# ZMO0019 – Heparinase II/III family protein, Zymomonas mobilis

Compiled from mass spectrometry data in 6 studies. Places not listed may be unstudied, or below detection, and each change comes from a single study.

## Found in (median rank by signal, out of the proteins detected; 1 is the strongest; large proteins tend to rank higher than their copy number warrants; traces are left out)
cultured cells — no. 560 of 1500 (6 studies, 480 to 630)

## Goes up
extracellular fraction (culture supernatant) of Zymomonas mobilis ZM4 expressing Caulobacter crescentus glycosyl hydrolase GH3; cellobiose-adapted growth vs glucose growth: 2.5-fold (n=3)

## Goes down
Zymomonas mobilis ZM4 cultures grown anaerobically; 50% hydrolysate vs minimal medium: 1.6-fold (n=3)